## Protein content of normal human skeletal muscle collected at autopsy (1 to 205 of 1852)

Histologically normal skeletal muscle taken at autopsy was pooled, digested with trypsin and profiled by label-free LC-MS/MS. Skeletal muscle fibres are packed with contractile proteins and with enzymes for rapid energy supply from phosphocreatine, glycogen and glycolysis.

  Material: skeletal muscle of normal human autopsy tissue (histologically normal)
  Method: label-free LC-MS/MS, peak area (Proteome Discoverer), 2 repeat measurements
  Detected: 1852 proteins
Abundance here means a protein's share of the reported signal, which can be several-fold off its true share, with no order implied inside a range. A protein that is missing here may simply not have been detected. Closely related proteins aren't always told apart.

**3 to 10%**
gene	protein
CA3	Carbonic anhydrase 3
CKM	Creatine kinase M-type
GAPDH	Glyceraldehyde-3-phosphate dehydrogenase
HBB	Hemoglobin subunit beta
MB	Myoglobin

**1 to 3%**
symbol	protein
ACTA1	Actin, alpha skeletal muscle
ACTA2	Actin, aortic smooth muscle
ALB	Albumin
ALDOA	Fructose-bisphosphate aldolase A
ATP5F1B	ATP synthase F(1) complex subunit beta, mitochondrial
CASQ1	Calsequestrin-1
ENO3	Beta-enolase
FHL1	Four and a half LIM domains protein 1
HBD	Hemoglobin subunit delta
MYL1	Myosin light chain 1/3, skeletal muscle isoform
MYL11	Myosin regulatory light chain 11
MYL2	Myosin regulatory light chain 2, ventricular/cardiac muscle isoform
MYL3	Myosin light chain 3
MYL4	Myosin light chain 4
PYGM	Glycogen phosphorylase, muscle form

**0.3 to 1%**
symbol	name
ACO2	Aconitate hydratase, mitochondrial
ACTB	Actin, cytoplasmic 1
ALDOC	Fructose-bisphosphate aldolase C
ATP2A1	Sarcoplasmic/endoplasmic reticulum calcium ATPase 1
ATP2A2	Sarcoplasmic/endoplasmic reticulum calcium ATPase 2
ATP2A3	Sarcoplasmic/endoplasmic reticulum calcium ATPase 3
CKMT1A	Creatine kinase U-type, mitochondrial
CKMT2	Creatine kinase S-type, mitochondrial
ENO1	Alpha-enolase
ENO2	Gamma-enolase
HBA1	Hemoglobin subunit alpha
HSPA1B	Heat shock 70 kDa protein 1B
HSPA1L	Heat shock 70 kDa protein 1-like
HSPA2	Heat shock-related 70 kDa protein 2
HSPA6	Heat shock 70 kDa protein 6
HSPA8	Heat shock cognate 71 kDa protein
HSPB1	Heat shock protein beta-1
HSPB6	Heat shock protein beta-6
IDH2	Isocitrate dehydrogenase [NADP], mitochondrial
LDHC	L-lactate dehydrogenase C chain
MDH1	Malate dehydrogenase, cytoplasmic
MDH2	Malate dehydrogenase, mitochondrial
MYL6	Myosin light polypeptide 6
MYL6B	Myosin light chain 6B
MYOM2	Myomesin-2
PGAM1	Phosphoglycerate mutase 1
PGAM2	Phosphoglycerate mutase 2
PGK1	Phosphoglycerate kinase 1
PKM	Pyruvate kinase PKM
POTEF	POTE ankyrin domain family member F
POTEI	POTE ankyrin domain family member I
PYGB	Glycogen phosphorylase, brain form
PYGL	Glycogen phosphorylase, liver form
SLC25A31	ADP/ATP translocase 4
SLC25A4	ADP/ATP translocase 1
SLC25A5	ADP/ATP translocase 2
SLC25A6	ADP/ATP translocase 3
TPI1	Triosephosphate isomerase

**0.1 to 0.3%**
symbol	name
ACAT1	Acetyl-CoA acetyltransferase, mitochondrial
ACTBL2	Beta-actin-like protein 2
ACTN2	Alpha-actinin-2
AGL	Glycogen debranching enzyme
AK1	Adenylate kinase isoenzyme 1
AKR1B1	Aldo-keto reductase family 1 member B1
ANKRD2	Ankyrin repeat domain-containing protein 2
APOA1	Apolipoprotein A-I
ATP5F1A	ATP synthase F(1) complex subunit alpha, mitochondrial
CASQ2	Calsequestrin-2
CFL2	Cofilin-2
CKB	Creatine kinase B-type
COX4I1	Cytochrome c oxidase subunit 4 isoform 1, mitochondrial
COX7A1	Cytochrome c oxidase subunit 7A1, mitochondrial
CS	Citrate synthase, mitochondrial
CSRP3	Cysteine and glycine-rich protein 3
DES	Desmin
DLAT	Dihydrolipoyllysine-residue acetyltransferase component of pyruvate dehydrogenase complex, mitochondrial
ECH1	Delta(3,5)-Delta(2,4)-dienoyl-CoA isomerase, mitochondrial
EEF1A1	Elongation factor 1-alpha 1
EEF1A2	Elongation factor 1-alpha 2
FABP3	Fatty acid-binding protein, heart
FBN1	Fibrillin-1
FBN2	Fibrillin-2
FLNC	Filamin-C
GOT1	Aspartate aminotransferase, cytoplasmic
GOT2	Aspartate aminotransferase, mitochondrial
GPI	Glucose-6-phosphate isomerase
HADHA	Trifunctional enzyme subunit alpha, mitochondrial
HADHB	Trifunctional enzyme subunit beta, mitochondrial
HBZ	Hemoglobin subunit zeta
HSP90AA1	Heat shock protein HSP 90-alpha
HSP90AB1	Heat shock protein HSP 90-beta
HSPA5	Endoplasmic reticulum chaperone BiP
HSPB7	Heat shock protein beta-7
IGHG1	Immunoglobulin heavy constant gamma 1
INA	Alpha-internexin
KLHL41	Kelch-like protein 41
LDB3	LIM domain-binding protein 3
LDHA	L-lactate dehydrogenase A chain
LDHB	L-lactate dehydrogenase B chain
LGALS1	Galectin-1
MYBPC1	Myosin-binding protein C, slow-type
MYH1	Myosin-1
MYH13	Myosin-13
MYH16	Putative uncharacterized protein MYH16
MYH2	Myosin-2
MYH3	Myosin-3
MYH4	Myosin-4
MYH6	Myosin-6
MYH7	Myosin-7
MYH7B	Myosin-7B
MYH8	Myosin-8
MYOM1	Myomesin-1
NEFH	Neurofilament heavy polypeptide
NEFL	Neurofilament light polypeptide
NEFM	Neurofilament medium polypeptide
PARK7	Parkinson disease protein 7
PDLIM3	PDZ and LIM domain protein 3
PEBP1	Phosphatidylethanolamine-binding protein 1
PFN1	Profilin-1
PGM1	Phosphoglucomutase-1
PKLR	Pyruvate kinase PKLR
POTEJ	POTE ankyrin domain family member J
PRDX1	Peroxiredoxin-1
PRDX2	Peroxiredoxin-2
PRDX3	Thioredoxin-dependent peroxide reductase, mitochondrial
PRDX6	Peroxiredoxin-6
SOD1	Superoxide dismutase [Cu-Zn]
SRL	Sarcalumenin
TF	Serotransferrin
TNNC1	Troponin C, slow skeletal and cardiac muscles
TPM1	Tropomyosin alpha-1 chain
TPM2	Tropomyosin beta chain
TPM3	Tropomyosin alpha-3 chain
TPM4	Tropomyosin alpha-4 chain
TRAP1	Heat shock protein 75 kDa, mitochondrial
TRIM72	Tripartite motif-containing protein 72
TTN	Titin
TUBA1C	Tubulin alpha-1C chain
TUBA3D	Tubulin alpha-3D chain
TUBA4A	Tubulin alpha-4A chain
UGP2	UTP--glucose-1-phosphate uridylyltransferase
VDAC1	Non-selective voltage-gated ion channel VDAC1
VIM	Vimentin
YWHAE	14-3-3 protein epsilon
YWHAG	14-3-3 protein gamma

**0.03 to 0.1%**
gene	protein
A2M	Alpha-2-macroglobulin
ACADM	Medium-chain specific acyl-CoA dehydrogenase, mitochondrial
ACADVL	Very long-chain specific acyl-CoA dehydrogenase, mitochondrial
ACTN3	Alpha-actinin-3
ADSS1	Adenylosuccinate synthetase isozyme 1
AKR1B15	Aldo-keto reductase family 1 member B15
ALDH1A1	Aldehyde dehydrogenase 1A1
ALDH2	Aldehyde dehydrogenase, mitochondrial
ALDH4A1	Delta-1-pyrroline-5-carboxylate dehydrogenase, mitochondrial
ATP5MF	ATP synthase F(0) complex subunit f, mitochondrial
CA2	Carbonic anhydrase 2
CALM2	Calmodulin-2
COL6A3	Collagen alpha-3(VI) chain
COX5B	Cytochrome c oxidase subunit 5B, mitochondrial
CRYAB	Alpha-crystallin B chain
DECR1	2,4-dienoyl-CoA reductase [(3E)-enoyl-CoA-producing], mitochondrial
DLD	Dihydrolipoyl dehydrogenase, mitochondrial
ECHS1	Enoyl-CoA hydratase, mitochondrial
ETFA	Electron transfer flavoprotein subunit alpha, mitochondrial
FH	Fumarate hydratase, mitochondrial
FLNA	Filamin-A
FLNB	Filamin-B
GSTM2	Glutathione S-transferase Mu 2
GSTM5	Glutathione S-transferase Mu 5
GSTP1	Glutathione S-transferase P
GYG1	Glycogenin-1
HADH	Hydroxyacyl-coenzyme A dehydrogenase, mitochondrial
HPX	Hemopexin
HSPA9	Stress-70 protein, mitochondrial
HSPD1	60 kDa heat shock protein, mitochondrial
IGHA1	Immunoglobulin heavy constant alpha 1
IGHG2	Immunoglobulin heavy constant gamma 2
IGHG3	Immunoglobulin heavy constant gamma 3
IGHG4	Immunoglobulin heavy constant gamma 4
IGKC	Immunoglobulin kappa constant
LMCD1	LIM and cysteine-rich domains protein 1
MIF	Macrophage migration inhibitory factor
MT-CO2	Cytochrome c oxidase subunit 2
NPEPPS	Puromycin-sensitive aminopeptidase
OGDH	2-oxoglutarate dehydrogenase complex component E1
PADI2	Protein-arginine deiminase type-2
PDHA1	Pyruvate dehydrogenase E1 component subunit alpha, somatic form, mitochondrial
PDHB	Pyruvate dehydrogenase E1 component subunit beta, mitochondrial
PFKM	ATP-dependent 6-phosphofructokinase, muscle type
PGK2	Phosphoglycerate kinase 2
RNH1	Ribonuclease inhibitor
RTN4	Reticulon-4
SERPINA1	Alpha-1-antitrypsin
SFN	14-3-3 protein sigma
TUBA8	Tubulin alpha-8 chain
UQCRC1	Cytochrome b-c1 complex subunit 1, mitochondrial
UQCRC2	Cytochrome b-c1 complex subunit 2, mitochondrial
UQCRH	Cytochrome b-c1 complex subunit 6, mitochondrial
VCP	Transitional endoplasmic reticulum ATPase
VDAC2	Non-selective voltage-gated ion channel VDAC2
VDAC3	Non-selective voltage-gated ion channel VDAC3
YWHAB	14-3-3 protein beta/alpha
YWHAH	14-3-3 protein eta
YWHAQ	14-3-3 protein theta
YWHAZ	14-3-3 protein zeta/delta

Creatine kinase M, myoglobin, carbonic anhydrase 3 and myosin light chains lead, together with glycogen phosphorylase, glycolytic enzymes (aldolase A, beta-enolase, phosphoglycerate mutase 2) and the calcium-handling proteins calsequestrin-1 and SERCA1. Other isoforms such as brain and liver glycogen phosphorylase, gamma-enolase and aldolase C share many peptides with the muscle forms, so their values may be overstated. Blood proteins are also prominent.